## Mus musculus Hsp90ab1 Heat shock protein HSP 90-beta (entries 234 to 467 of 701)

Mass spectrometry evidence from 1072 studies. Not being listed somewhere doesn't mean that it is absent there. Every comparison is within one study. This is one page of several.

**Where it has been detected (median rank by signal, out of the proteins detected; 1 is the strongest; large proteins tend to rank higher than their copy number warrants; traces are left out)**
lung neutrophils [#50 of 4000 (2 studies, 32 to 68)]
cortex [#40 of 2500 (5 studies, 32 to 64)]
bone marrow neutrophils [#50 of 3700 (4 studies, 25 to 110)]
MC3T3 cells [#18 of 480 (1 study)]
Paneth cells (Mus musculus with Salmonella enterica) [#56 of 4600 (1 study)]
right atrium [#62 of 5500 (2 studies, 43 to 80)]
colon epithelial cells [#57 of 4700 (5 studies, 6 to 110)]
hippocampus [#53 of 4000 (48 studies, middle half 39 to 78)]
MH22a cells [#67 of 6300 (1 study)]
Hoxb8-derived macrophages [#60 of 5100 (2 studies, 57 to 64)]
gonadal white adipocytes [#74 of 7600 (1 study)]
cerebellum [#51 of 3600 (11 studies, middle half 44 to 64)]
kidney [#58 of 4600 (29 studies, middle half 39 to 110)]
subcutaneous white adipose tissue [#67 of 6100 (3 studies, 53 to 89)]
cerebral cortex [#58 of 4400 (16 studies, middle half 41 to 96)]
left atrium [#63 of 5300 (2 studies, 40 to 86)]
brain endothelial cells [#49 of 3100 (7 studies, 10 to 85)]
nucleus accumbens [#36 of 1700 (4 studies, 19 to 66)]
cochlea [#32 of 1300 (1 study)]
oocytes [#40 of 2000 (9 studies, middle half 11 to 62)]
spinal cord [#52 of 3300 (6 studies, 33 to 120)]
corpus callosum [#66 of 5100 (2 studies, 65 to 66)]
trachea [#33 of 1300 (1 study)]
rectus femoris muscle [#48 of 2700 (1 study)]
pulmonary artery smooth muscle cells [#44 of 2200 (1 study)]
splenic marginal zone B cells [#66 of 4900 (1 study)]
skin [#49 of 2600 (4 studies, 30 to 96)]
marginal zone B cells [#67 of 4900 (1 study)]
sciatic nerve [#71 of 5500 (6 studies, 31 to 100)]
macrophages [#74 of 5500 (2 studies, 24 to 120)]
back skin dermis [#44 of 1900 (1 study)]
immortalized bone marrow-derived macrophages [#67 of 4300 (4 studies, 3 to 130)]
liver [#68 of 4300 (99 studies, middle half 46 to 100)]
dentate gyrus [#66 of 3800 (2 studies, 42 to 89)]
ileum (Mus musculus with Schistosoma mansoni) [#35 of 1100 (1 study)]
small intestine epithelium [#70 of 4200 (2 studies, 37 to 100)]
prostate [#62 of 3100 (2 studies, 55 to 68)]
visceral adipose tissue [#88 of 6300 (2 studies, 70 to 110)]
intestinal epithelial cells [#95 of 7300 (1 study)]
motor cortex [#51 of 2100 (1 study)]
striatum [#79 of 4700 (11 studies, middle half 42 to 81)]
lens fiber cells [#56 of 2300 (1 study)]
Hoxb8-derived neutrophils [#74 of 3900 (1 study)]
ear dermis [#53 of 2000 (1 study)]
mixed forebrain culture [#69 of 3300 (1 study)]
alveolar type 2 cells [#74 of 3700 (1 study)]
pancreas [#64 of 2700 (5 studies, 51 to 220)]
aorta [#64 of 2800 (6 studies, 29 to 82)]
monocytic MDSCs [#53 of 1900 (1 study)]
primary hepatocytes [#87 of 4900 (2 studies, 40 to 130)]
type II pneumocytes [#52 of 1600 (1 study)]
kidney (Mus musculus with Mouse kidney parvovirus) [#60 of 2100 (1 study)]
neural retina [#100 of 6200 (2 studies, 53 to 160)]
muscle [#79 of 3500 (3 studies, 52 to 100)]
prefrontal cortex [#100 of 5600 (4 studies, 32 to 200)]
lung endothelial cells [#41 of 900 (1 study)]
Hepa 1-6 cells [#110 of 6100 (2 studies, 8 to 210)]
epididymal white adipose tissue [#95 of 4800 (5 studies, 12 to 210)]
subcutaneous adipose tissue [#110 of 6200 (2 studies, 65 to 150)]
bronchoalveolar lavage fluid [#45 of 1100 (3 studies, 40 to 140)]
kidney tubules [#110 of 6100 (2 studies, 42 to 180)]
left ventricle [#96 of 4600 (7 studies, 58 to 180)]
astrocytes [#120 of 6800 (2 studies, 110 to 120)]
cultured hippocampal neurons [#95 of 4400 (1 study)]
aortic arch [#60 of 1700 (3 studies, 39 to 69)]
8-cell embryo [#66 of 1900 (4 studies, 13 to 95)]
olfactory bulb [#91 of 3600 (3 studies, 41 to 230)]
bone marrow-derived macrophages (Mus musculus with Mycobacterium avium) [#70 of 2100 (1 study)]
right ventricle [#100 of 4800 (4 studies, 75 to 190)]
humerus [#24 of 240 (1 study)]
frontal cortex [#100 of 4200 (3 studies, 94 to 250)]
blood myeloid cells [#120 of 6000 (1 study)]
germinal vesicle oocytes [#100 of 3800 (2 studies, 79 to 120)]
periodontal ligament [#37 of 500 (1 study)]
brown adipose tissue [#100 of 3800 (12 studies, middle half 80 to 140)]
ventral mesencephalon [#64 of 1500 (1 study)]
intestine [#130 of 6000 (4 studies, 64 to 320)]
medial forebrain bundle [#65 of 1500 (1 study)]
thoracic aorta [#110 of 4400 (2 studies, 65 to 160)]
full-grown oocytes [#97 of 3200 (2 studies, 89 to 100)]
synovial fluid [#77 of 2000 (1 study)]
heart left ventricle [#90 of 2500 (8 studies, middle half 70 to 110)]
heart infarct border zone [#99 of 2900 (1 study)]
1-cell embryo [#82 of 2000 (2 studies, 82 to 83)]
medial prefrontal cortex [#91 of 2400 (1 study)]
caudate putamen [#72 of 1500 (1 study)]
superior mesenteric artery [#95 of 2400 (1 study)]
cornea [#62 of 1000 (2 studies, 59 to 66)]
lacrimal gland [#76 of 1500 (1 study)]
gastrocnemius muscle [#100 of 2700 (7 studies, 60 to 160)]
quadriceps muscle [#110 of 3100 (3 studies, 70 to 140)]
metaphase II oocytes [#84 of 1600 (1 study)]
4-cell embryo [#86 of 1700 (4 studies, 25 to 110)]
skeletal muscle [#110 of 3000 (18 studies, middle half 72 to 160)]
Purkinje cells [#110 of 2600 (1 study)]
triceps brachii muscle [#94 of 2000 (1 study)]
seminal vesicle [#51 of 560 (1 study)]
heart [#130 of 3300 (40 studies, middle half 100 to 170)]
2-cell embryo [#94 of 1800 (2 studies, 94 to 95)]
tibialis anterior muscle [#96 of 1900 (4 studies, 70 to 130)]
oocytes and preimplantation embryos [#110 of 2600 (1 study)]
cornea (Mus musculus with Homo sapiens) [#65 of 830 (1 study)]
saliva [#120 of 2700 (1 study)]
J774A.1 macrophages [#23 of 98 (1 study)]
retina [#130 of 3100 (15 studies, middle half 100 to 150)]
intestinal dendritic cells [#57 of 580 (1 study)]
tendon [#110 of 2300 (3 studies, 89 to 430)]
colon epithelium (Mus musculus with Citrobacter rodentium) [#190 of 6300 (1 study)]
intestinal crypts [#150 of 3800 (2 studies, 62 to 240)]
bone marrow myeloid cells [#43 of 300 (1 study)]
skeletal muscle endothelial cells [#73 of 810 (1 study)]
heart endothelial cells [#74 of 820 (1 study)]
amniotic fluid [#60 of 530 (1 study)]
brain interstitial fluid [#60 of 510 (1 study)]
extensor digitorum longus muscle [#160 of 3400 (2 studies, 130 to 190)]
soleus muscle [#150 of 2500 (8 studies, middle half 110 to 170)]
hepatocytes [#180 of 3600 (6 studies, 47 to 200)]
sperm [#200 of 4200 (3 studies, 71 to 480)]
cone photoreceptors [#100 of 1100 (1 study)]
small mesenteric artery [#110 of 1100 (1 study)]
tear fluid [#120 of 1300 (2 studies, 95 to 150)]
muscle-tendon junction [#200 of 3400 (1 study)]
renal proximal tubule cells [#160 of 2000 (1 study)]
cardiomyocytes [#140 of 1600 (4 studies, 95 to 280)]
flexor digitorum brevis muscle [#150 of 1700 (1 study)]
carotid artery [#67 of 300 (1 study)]
liver-recruited macrophages [#280 of 4600 (1 study)]
femur [#250 of 3700 (2 studies, 62 to 440)]
skeletal muscle fibers [#160 of 1500 (3 studies, 130 to 190)]
reticulocytes [#190 of 2000 (1 study)]
seminal vesicle fluid [#99 of 530 (2 studies, 59 to 140)]
pancreatic beta cells [#220 of 2700 (2 studies, 26 to 420)]
myeloid-derived suppressor cells [#83 of 340 (1 study)]
aortic root [#230 of 2400 (1 study)]
gonadal white adipose tissue [#150 of 1000 (1 study)]
ascites [#190 of 1500 (2 studies, 140 to 240)]
urinary catheter (Mus musculus with Enterococcus faecalis) [#57 of 140 (1 study)]
somatosensory cortex [#80 of 250 (1 study)]
intestinal juice [#110 of 360 (1 study)]
middle cerebral artery [#190 of 1100 (1 study)]
intestinal villus [#210 of 1000 (1 study)]
cerebral microvessels [#340 of 2300 (1 study)]
intestinal smooth muscle [#230 of 960 (1 study)]
plantaris muscle [#160 of 300 (1 study)]
intestinal crypt (Paneth cell-enriched) [#300 of 1000 (1 study)]
urine [#230 of 580 (3 studies, 200 to 310)]
cerebrospinal fluid [#330 of 1100 (7 studies, 240 to 620)]
blood plasma [#320 of 960 (7 studies, 62 to 720)]
Renca cells [#360 of 920 (1 study)]
blood serum [#390 of 950 (2 studies, 270 to 510)]
rod photoreceptors [#430 of 1100 (1 study)]
blood plasma (Mus musculus with Candida albicans) [#300 of 450 (1 study)]
cecal contents (microbial community with Mus musculus) [#700 of 1800 (1 study)]
feces [#550 of 990 (1 study)]

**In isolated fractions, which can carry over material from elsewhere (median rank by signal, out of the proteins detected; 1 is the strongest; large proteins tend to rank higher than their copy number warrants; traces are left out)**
hepatic stellate cells, cytosol [#1 of 3100 (1 study)]
C2C12 cells, cytoplasm [#2 of 6900 (1 study)]
primary myoblasts, cytoplasm [#3 of 3800 (1 study)]
E0771 LM2 cells, plasma membrane [#3 of 3300 (1 study)]
Neuro-2a cells, soluble fraction [#3 of 1300 (1 study)]
embryonic fibroblasts, cytoplasm [#4 of 2000 (1 study)]
mesothelial cells, cytosol [#6 of 4200 (1 study)]
bone marrow, cytoplasm [#8 of 7300 (1 study)]
Renca cells, extracellular vesicles [#3 of 840 (1 study)]
stem cells, chromatin [#7 of 4300 (1 study)]
small intestinal epithelial cells, cytosol [#8 of 4900 (1 study)]
cortical cultures, culture medium (Mus musculus with Human alphaherpesvirus 1) [#6 of 2600 (1 study)]
embryonic stem cells, cytosol [#7 of 3300 (1 study)]
MH-S cells, extracellular vesicles [#8 of 4300 (1 study)]
cortical cultures, culture medium [#7 of 2500 (1 study)]
epiblast stem cells, chromatin [#9 of 4000 (1 study)]
SCLC cells, extracellular vesicles [#8 of 2300 (1 study)]
pancreas, soluble fraction [#12 of 4000 (1 study)]
pancreatic cancer cells, culture medium [#13 of 2800 (1 study)]
4T1 cells, extracellular vesicles [#9 of 1100 (1 study)]
astrocytes, culture medium [#16 of 3400 (1 study)]
Melan-a cells, culture medium [#8 of 850 (1 study)]
embryonic fibroblasts, membranes [#17 of 3700 (1 study)]
dermal microvascular endothelial cells, extracellular vesicles [#17 of 3300 (1 study)]
testis, 80S ribosomes [#11 of 1400 (1 study)]
small intestine, extracellular vesicles [#9 of 900 (1 study)]
brain endothelial cells, extracellular vesicles [#22 of 4900 (1 study)]
GT1-7 cells, light organelle pellet [#20 of 3500 (1 study)]
TKE2 cells, extracellular vesicles [#12 of 1200 (1 study)]
early differentiated embryonic stem cells, chromatin [#23 of 4200 (1 study)]
Tm1 cells, culture medium [#11 of 940 (1 study)]
cytotoxic T cells, culture medium [#12 of 1000 (1 study)]
4T1 cells, small extracellular vesicles [#22 of 3300 (2 studies, 20 to 24)]
MC38 cells, culture medium [#18 of 1800 (1 study)]
lung, nuclear extract [#39 of 7400 (1 study)]
gonadal white adipocytes, culture medium [#44 of 6900 (1 study)]
cerebral cortex, cytosol [#49 of 8200 (1 study)]
4T1 cells, big extracellular vesicles [#14 of 620 (1 study)]
brain microvessels, microvascular fragments [#55 of 9100 (1 study)]
hippocampus, cytosol [#51 of 7800 (1 study)]
GT1-7 cells, mitochondria [#34 of 3400 (1 study)]
hepatocytes, culture medium [#22 of 1400 (1 study)]
heart left ventricle, soluble fraction [#37 of 3800 (1 study)]
bone marrow, membranes [#56 of 8500 (1 study)]
embryonic stem cells, mitotic chromosomes [#34 of 3100 (1 study)]
liver, post-nuclear supernatant [#38 of 3800 (1 study)]
bone marrow neutrophils, neutrophil extracellular traps (Mus musculus with SFTS virus) [#40 of 4200 (1 study)]
C2C12 myotubes, culture medium [#22 of 1200 (1 study)]
mesothelial cells, membranes [#49 of 6000 (1 study)]
liver, extracellular vesicles [#24 of 1400 (1 study)]
T-cell blasts, T-cell immunological synaptosomes [#38 of 3300 (1 study)]
MIN6 cells, extracellular vesicles [#22 of 1100 (1 study)]
inferior colliculus, synaptosome-enriched P2 fraction [#47 of 4700 (1 study)]
intestinal organoids, mitochondria [#36 of 2700 (1 study)]
MC3T3-E1 osteoblasts, extracellular vesicles [#18 of 650 (1 study)]
cortical neuron soma, soma [#54 of 5800 (1 study)]
3T3-J2 fibroblasts, culture medium [#24 of 1100 (1 study)]
T-cell blasts, exosomes [#41 of 3100 (1 study)]
bone marrow c-Kit+ cells, culture medium [#24 of 1000 (1 study)]
cortical neurons, membranes [#33 of 1900 (1 study)]
cancer-associated fibroblasts, culture medium [#45 of 3400 (1 study)]
liver, cytoplasm [#63 of 6600 (1 study)]
skeletal muscle, cytosol [#30 of 1500 (1 study)]
RAW264.7 cells, culture medium [#21 of 680 (1 study)]
frontal cortex, synaptosomes [#44 of 3000 (1 study)]
hepatic stellate cells, membranes [#51 of 3900 (1 study)]
cytotoxic T cells, extracellular vesicles [#28 of 1100 (2 studies, 7 to 48)]
dental epithelium, cytoplasm [#24 of 790 (1 study)]
iKras PDAC cells, OOPS organic phase [#44 of 2600 (1 study)]
pancreatic cancer cell lines, culture medium [#22 of 650 (1 study)]
bone marrow neutrophils, neutrophil extracellular traps [#60 of 4600 (1 study)]
cortical neurons, axons [#30 of 1100 (1 study)]
9091 pancreatic cancer cells, culture medium [#47 of 2700 (1 study)]
small intestinal epithelial cells, membranes [#73 of 6400 (1 study)]
lung, soluble fraction [#42 of 1900 (1 study)]
induced regulatory T cells, cell surface [#47 of 2400 (1 study)]
embryonic fibroblasts, culture medium [#48 of 2300 (2 studies, 3 to 93)]
B16-F10 cells, extracellular vesicles [#39 of 1400 (2 studies, 36 to 42)]
hippocampus, soluble fraction [#40 of 1500 (1 study)]
cerebellar neurons, axons [#36 of 1100 (1 study)]